Homo sapiens LRRC59 – Leucine-rich repeat-containing protein 59 (entries 1 to 245 of 1229)

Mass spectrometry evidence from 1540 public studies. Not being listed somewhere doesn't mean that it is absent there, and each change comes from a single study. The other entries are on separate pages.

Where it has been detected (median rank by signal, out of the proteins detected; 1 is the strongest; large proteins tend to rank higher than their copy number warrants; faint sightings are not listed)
* OV231 cells — #20 of 7200 (1 study)
* PEO1 cells — #24 of 6300 (1 study)
* cholangiocytes — #57 of 7500 (1 study)
* SU.86.86 cells — #63 of 7900 (1 study)
* iPSC-derived endothelial cells — #60 of 6700 (1 study)
* NUGC-4 cells — #38 of 2300 (1 study)
* H4 cells — #59 of 5100 (1 study)
* lung microvascular endothelial cells — #58 of 4600 (1 study)
* KYSE-270 cells — #80 of 8300 (1 study)
* JHOC-5 cells — #79 of 6900 (2 studies, 70 to 88)
* TIG-3 cells — #80 of 6700 (1 study)
* glioma stem cells — #84 of 7000 (3 studies, 44 to 270)
* ES-2 cells — #70 of 4800 (1 study)
* HFE145 cells — #52 of 2400 (1 study)
* MAST109 cells — #100 of 8700 (1 study)
* hTERT-BJ-5ta fibroblasts — #54 of 2300 (1 study)
* 1321N1 cells — #120 of 11000 (1 study)
* KCNR cells — #110 of 8700 (1 study)
* SCC-25 cells — #70 of 3300 (1 study)
* EGI-1 cells — #94 of 5800 (1 study)
* amniotic fluid cells — #67 of 2700 (1 study)
* PC-3 cells — #98 of 5800 (10 studies, middle half 66 to 180)
* Mast97 cells — #130 of 8700 (1 study)
* fibroblasts — #100 of 5700 (6 studies, 49 to 880)
* MEG-01 cells — #120 of 7300 (2 studies, 100 to 140)
* NIH:OVCAR-3 cells — #100 of 4900 (1 study)
* MKN45 cells — #71 of 2400 (1 study)
* CHP-212 cells — #63 of 1900 (1 study)
* Calu-3 cells — #130 of 7400 (2 studies, 120 to 140)
* CaOV3 cells — #110 of 5000 (1 study)
* COR-L24 cells — #140 of 8500 (1 study)
* HSC-6 cells — #86 of 3200 (1 study)
* N/TERT-1 keratinocytes — #130 of 6900 (1 study)
* CuFi-5 cells — #95 of 3700 (1 study)
* LM3 cells — #110 of 5300 (1 study)
* SW1463 cells — #150 of 8600 (1 study)
* exocrine pancreas — #120 of 5800 (2 studies, 110 to 140)
* Flp-In T-REx 293 cells — #150 of 8300 (1 study)
* OV81.2 cells — #140 of 7200 (1 study)
* prostate tumor orthograft (Homo sapiens with Mus musculus) — #96 of 3000 (1 study)
* EBC-1 cells — #130 of 5000 (2 studies, 92 to 170)
* SF188 cells — #99 of 2800 (1 study)
* HEK293T cells (Homo sapiens with Severe acute respiratory syndrome coronavirus 2) — #140 of 5200 (1 study)
* C3A cells — #110 of 3400 (1 study)
* H1975 cells — #100 of 3000 (1 study)
* pericytes (Homo sapiens with Severe acute respiratory syndrome coronavirus 2) — #160 of 6500 (1 study)
* NCI-H660 cells — #200 of 9500 (1 study)
* olfactory neuroepithelial cells — #110 of 2900 (1 study)
* IGROV1 cells — #150 of 5200 (1 study)
* metastatic pancreatic ductal adenocarcinoma tumor — #170 of 7000 (1 study)
* HEL cells — #160 of 5500 (1 study)
* BeWo b30 cells — #140 of 4000 (1 study)
* astrocytes (Homo sapiens with Human immunodeficiency virus 1 with Severe acute respiratory syndrome coronavirus 2) — #170 of 5600 (1 study)
* OECM-1 cells — #180 of 6700 (1 study)
* 451Lu cells — #140 of 4000 (1 study)
* proximal tubular epithelial cells — #180 of 6400 (1 study)
* H441 cells — #200 of 7600 (3 studies, 170 to 260)
* pericytes (Homo sapiens with Human immunodeficiency virus 1 with Severe acute respiratory syndrome coronavirus 2) — #190 of 6500 (1 study)
* epithelial cells — #120 of 2900 (1 study)
* cultured breast cell line — #190 of 6900 (1 study)
* JSQ-3 cells — #130 of 3300 (1 study)
* SK-MEL-28 cells — #200 of 7000 (2 studies, 110 to 280)
* SUM159PT cells — #180 of 5600 (6 studies, 74 to 390)
* Hs 578T cells — #180 of 5800 (1 study)
* OMM2.5 cells — #140 of 3400 (1 study)
* OVSAHO cells — #170 of 5000 (1 study)
* low-grade serous ovarian carcinoma cell lines — #180 of 5500 (1 study)
* pancreas — #150 of 3600 (6 studies, 120 to 440)
* Huh7 cells (Homo sapiens with MERS coronavirus) — #200 of 6900 (1 study)
* dermal fibroblasts — #180 of 5300 (10 studies, middle half 95 to 240)
* AC16 cells — #200 of 6500 (2 studies, 150 to 250)
* astrocytes (Homo sapiens with Severe acute respiratory syndrome coronavirus 2) — #190 of 5600 (1 study)
* QH cells — #150 of 3500 (1 study)
* HMC3 cells — #230 of 8100 (2 studies, 45 to 420)
* RMG-1 cells — #130 of 2500 (1 study)
* H1299 cells — #220 of 7300 (3 studies, 110 to 730)
* bone marrow mesenchymal stromal cells — #180 of 4800 (2 studies, 170 to 190)
* prostate cancer cells — #170 of 4500 (4 studies, 40 to 300)
* SQ20B cells — #150 of 3200 (1 study)
* bile duct — #180 of 4600 (1 study)
* PSN1 cells — #240 of 8900 (1 study)
* HepG2 cells — #200 of 5700 (22 studies, middle half 120 to 350)
* 1BR3-hTERT cells — #230 of 7400 (1 study)
* U251 cells — #200 of 5400 (3 studies, 170 to 630)
* BLM cells — #230 of 7700 (1 study)
* cancer-associated fibroblasts — #220 of 6700 (2 studies, 210 to 230)
* HEK293 Flp-In cells — #250 of 8400 (1 study)
* HSMM-C3 cells — #170 of 4100 (1 study)
* SNU-387 cells — #220 of 6300 (2 studies, 83 to 350)
* neural stem cells — #250 of 8400 (2 studies, 170 to 330)
* iPSC-derived cardioids — #190 of 4600 (1 study)
* MNT-1 cells — #210 of 5800 (2 studies, 170 to 250)
* MKL-1 cells (Homo sapiens with Merkel cell polyomavirus) — #170 of 3900 (1 study)
* Caco-2 cells (Homo sapiens with Severe acute respiratory syndrome coronavirus 2) — #200 of 5100 (4 studies, 130 to 550)
* SKOV3-IP1 cells — #220 of 6300 (1 study)
* hepatic stellate cells — #220 of 6400 (1 study)
* lentoid bodies — #260 of 8700 (1 study)
* Huh7 cells — #230 of 6500 (14 studies, middle half 170 to 300)
* HPNE cells — #200 of 4900 (1 study)
* 293T cells (Homo sapiens with Severe acute respiratory syndrome coronavirus 2) — #250 of 7600 (1 study)
* SCC61 cells — #160 of 3300 (1 study)
* RPMI-8226 cells — #200 of 4900 (3 studies, 180 to 440)
* Merkel cell carcinoma xenograft tumor (Homo sapiens with Mus musculus) — #300 of 11000 (1 study)
* lung endothelial cells — #270 of 8500 (1 study)
* cardiac fibroblasts — #160 of 3200 (2 studies, 110 to 220)
* QBI-293 cells — #240 of 7000 (1 study)
* KURAMOCHI cells — #210 of 5100 (1 study)
* HUVEC-CS cells — #220 of 5900 (1 study)
* LPS141 cells — #240 of 6600 (1 study)
* A1847 cells — #190 of 4400 (1 study)
* kidney endothelial cells — #270 of 8500 (1 study)
* gastric cancer cell lines — #250 of 7500 (1 study)
* gingival epithelial cells — #99 of 1100 (1 study)
* Caco-2 cells — #180 of 3600 (6 studies, 100 to 530)
* KGN cells — #190 of 4100 (3 studies, 180 to 260)
* MM6 cells — #230 of 5900 (1 study)
* MDA-MB-415 cells — #190 of 4000 (1 study)
* endothelial colony forming cells — #270 of 8300 (1 study)
* SNU-C5 cells (Homo sapiens with Escherichia coli) — #290 of 9100 (1 study)
* Huh7 cells (Homo sapiens with SARS coronavirus) — #240 of 6500 (1 study)
* MFM223 and MDA-MB-231 cells — #250 of 6900 (1 study)
* Mono-Mac-6 cells — #230 of 6000 (1 study)
* K562 cells — #230 of 5900 (23 studies, middle half 180 to 510)
* A549 cells (Homo sapiens with Simian adenovirus Y25 with Severe acute respiratory syndrome coronavirus 2) — #240 of 6400 (1 study)
* mesenchymal stem cells — #210 of 4800 (4 studies, 160 to 290)
* U-87 MG cells — #220 of 5200 (4 studies, 70 to 400)
* Calu-3 cells (Homo sapiens with Severe acute respiratory syndrome coronavirus 2) — #270 of 7400 (4 studies, 150 to 770)
* MV4-11 cells — #250 of 6300 (6 studies, 160 to 440)
* OE19 cells — #180 of 3200 (1 study)
* SK-MEL-239 cells — #220 of 4700 (1 study)
* granulosa cells — #200 of 4000 (4 studies, 130 to 330)
* A375 cells — #240 of 5600 (16 studies, middle half 190 to 340)
* RH36 cells — #210 of 4300 (1 study)
* A375R cells — #240 of 5600 (1 study)
* A549-ACE2 cells (Homo sapiens with Severe acute respiratory syndrome-related coronavirus) — #240 of 5700 (1 study)
* WM239A cells — #270 of 7200 (1 study)
* cultured cancer cells — #290 of 8300 (1 study)
* DU145 cells — #250 of 6200 (2 studies, 170 to 340)
* LS180 cells — #340 of 11000 (1 study)
* RD cells — #280 of 7700 (2 studies, 240 to 330)
* HCT116 cells — #230 of 5100 (34 studies, middle half 170 to 340)
* OVCAR-8 cells — #250 of 6000 (3 studies, 160 to 750)
* A2780 cells — #250 of 6100 (4 studies, 170 to 1000)
* UT-7 cells — #250 of 5900 (1 study)
* mesangial cells — #270 of 6800 (1 study)
* trophectoderm stem cells — #180 of 3000 (1 study)
* induced hepatocytes — #250 of 5900 (1 study)
* NCI-H23 cells — #240 of 5400 (2 studies, 200 to 290)
* glioblastoma stem cells — #180 of 2900 (2 studies, 150 to 200)
* HBEC3-KT cells — #220 of 4600 (1 study)
* T-REx-293 cells — #280 of 7100 (2 studies, 270 to 290)
* A-498 cells — #240 of 5300 (2 studies, 220 to 270)
* HEL92.1.7 cells — #250 of 5800 (1 study)
* 92-1 cells — #180 of 2900 (1 study)
* HEK293A cells — #220 of 4400 (1 study)
* cardiac endothelial cells — #310 of 8400 (1 study)
* SK-N-BE(2)-C cells — #230 of 4700 (1 study)
* brain endothelial cells — #310 of 8500 (1 study)
* HFF-1 cells (Homo sapiens with Monkeypox virus) — #180 of 3000 (1 study)
* AMO-1 cells — #210 of 3900 (2 studies, 140 to 280)
* T47D cells — #220 of 4300 (8 studies, middle half 140 to 360)
* SK-HEP-1 cells — #200 of 3600 (1 study)
* NUGC cells — #160 of 2200 (1 study)
* A549 cells — #270 of 6200 (33 studies, middle half 190 to 420)
* SK-N-BE(2) cells — #280 of 6600 (2 studies)
* OMM2.3 cells — #200 of 3300 (1 study)
* valve interstitial cells — #300 of 7600 (1 study)
* Huh7 cells (Homo sapiens with Severe acute respiratory syndrome coronavirus 2) — #260 of 5900 (2 studies, 180 to 350)
* BT-474 cells — #260 of 5800 (4 studies, 38 to 770)
* SNU-C5 cells — #310 of 8000 (1 study)
* liver endothelial cells — #320 of 8400 (1 study)
* HUVEC — #270 of 6000 (7 studies, 70 to 450)
* T24 cells — #270 of 5700 (3 studies, 150 to 500)
* microglia — #300 of 7200 (1 study)
* HFFF2 cells (Homo sapiens with Human betaherpesvirus 5) — #290 of 6800 (1 study)
* IMR-32 cells — #200 of 3200 (1 study)
* 143B cells — #240 of 4500 (1 study)
* GP2d cells — #280 of 6200 (1 study)
* OCI-AML2 cells — #260 of 5200 (2 studies, 150 to 370)
* neuroepithelial stem cells — #200 of 3200 (1 study)
* SK-MEL-2 cells — #290 of 6600 (1 study)
* PL-21 cells — #270 of 5700 (1 study)
* hCMEC/D3 cells — #270 of 5500 (2 studies, 240 to 290)
* blood outgrowth endothelial cells — #330 of 8300 (1 study)
* GAMG cells — #300 of 7000 (2 studies, 270 to 330)
* HFF-1 cells (Homo sapiens with Human betaherpesvirus 5) — #260 of 5100 (1 study)
* tumor pericytes — #270 of 5600 (1 study)
* Panc-1 cells — #270 of 5300 (9 studies, middle half 180 to 660)
* PC-3 and PC-3M cells — #190 of 2600 (1 study)
* OCI cells — #200 of 2900 (1 study)
* trophectoderm-like cells — #340 of 8600 (1 study)
* intracellular in epithelial cells (Pseudomonas aeruginosa with Homo sapiens) — #240 of 4200 (1 study)
* SIG-M5 cells — #280 of 5800 (1 study)
* gingival fibroblasts (Homo sapiens with Human alphaherpesvirus 1) — #270 of 5200 (1 study)
* HEK293 cells — #270 of 5400 (53 studies, middle half 190 to 430)
* U1 cells (Homo sapiens with Human immunodeficiency virus 1) — #300 of 6400 (1 study)
* pluripotent stem cells — #280 of 5600 (1 study)
* HT-1080 cells — #260 of 5000 (5 studies, 170 to 420)
* OVCAR-3 cells — #320 of 7300 (3 studies, 33 to 490)
* iPSC-derived astrocytes — #310 of 6800 (4 studies, 140 to 340)
* SKM-1 cells — #290 of 6000 (1 study)
* 293T cells — #280 of 5400 (2 studies, 220 to 340)
* H460 cells — #260 of 4800 (2 studies, 55 to 470)
* NCI-H2030 cells — #290 of 5600 (2 studies, 200 to 370)
* HLE-B3 cells — #260 of 4600 (1 study)
* RKO cells — #280 of 5200 (9 studies, middle half 220 to 460)
* pancreatic cancer cells — #300 of 6300 (3 studies, 180 to 380)
* A549 cells (Homo sapiens with Influenza B virus) — #280 of 5300 (1 study)
* HFF-1 cells — #260 of 4700 (4 studies, 180 to 360)
* HepAD38 cells — #260 of 4400 (1 study)
* MelJuSo cells — #270 of 5000 (2 studies, 150 to 400)
* LX-2 cells — #330 of 7300 (2 studies, 150 to 520)
* SK-N-BE(2) cells (Homo sapiens with Human alphaherpesvirus 3) — #290 of 5600 (1 study)
* luminal progenitor cells — #300 of 5800 (1 study)
* 2-cell embryo — #310 of 6100 (1 study)
* mature monocyte-derived dendritic cells (Homo sapiens with human herpesvirus 1) — #240 of 3800 (1 study)
* MDA-MB-231-LM2 cells — #300 of 5600 (1 study)
* HCC1937 cells — #250 of 4100 (1 study)
* SW480 cells — #320 of 6500 (9 studies, middle half 250 to 350)
* MIA PaCa-2 cells — #290 of 5100 (13 studies, middle half 220 to 590)
* SK-MEL-147 cells — #360 of 8000 (1 study)
* SH-SY5Y cells — #340 of 7100 (15 studies, middle half 220 to 510)
* OCI-AML5 cells — #310 of 5900 (1 study)
* MCF7 cells — #260 of 4000 (37 studies, middle half 160 to 400)
* organotypic epidermis — #340 of 6700 (1 study)
* Kasumi-1 cells — #280 of 4500 (3 studies, 63 to 1200)
* HMEC-1 cells — #240 of 3300 (1 study)
* HEK293T cells — #290 of 4700 (50 studies, middle half 230 to 420)
* KM12SM cells — #340 of 6700 (1 study)
* SK-N-SH cells (Homo sapiens with Severe acute respiratory syndrome coronavirus 2) — #280 of 4600 (1 study)
* ML-2 cells — #320 of 5800 (1 study)
* placenta barrier model — #350 of 7000 (1 study)
* BE(2)-C cells — #310 of 5400 (2 studies, 170 to 450)
* A549 cells (Homo sapiens with Severe acute respiratory syndrome coronavirus 2) — #270 of 4100 (4 studies, 130 to 330)
* stem cell-derived cerebral organoids — #320 of 5600 (1 study)
* T2 cells — #290 of 4700 (1 study)
* HCT-15 cells — #330 of 5900 (2 studies, 300 to 360)
* BJ-5ta cells — #340 of 6400 (1 study)
* fibroblasts (Homo sapiens with human cytomegalovirus) — #350 of 6600 (1 study)
* PLB-985 cells — #330 of 5900 (1 study)
* SNU-423 cells — #350 of 6600 (1 study)
* C-28/I2 cells — #270 of 3800 (1 study)
* NT2 cells — #340 of 6100 (2 studies, 320 to 360)
* AC16 cells (Homo sapiens with Severe acute respiratory syndrome coronavirus 2) — #290 of 4400 (1 study)
* tumor — #340 of 6200 (1 study)